## Oryctolagus cuniculus Glutathione S-transferase (GSTM2)

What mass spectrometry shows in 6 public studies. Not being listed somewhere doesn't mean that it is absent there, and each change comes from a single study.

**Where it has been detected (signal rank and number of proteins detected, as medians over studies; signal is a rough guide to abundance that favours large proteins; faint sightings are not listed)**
* liver (Oryctolagus cuniculus with Rabbit haemorrhagic disease virus)  rank 26 of 1200 (1 study)
* seminal plasma  rank 20 of 460 (1 study)
* liver  rank 59 of 800 (3 studies, 37 to 91)
* heart left ventricle  rank 290 of 4300 (1 study)

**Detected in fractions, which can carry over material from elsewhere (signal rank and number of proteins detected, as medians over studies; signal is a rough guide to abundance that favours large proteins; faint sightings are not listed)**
* brain, extracellular vesicles  rank 340 of 1600 (1 study)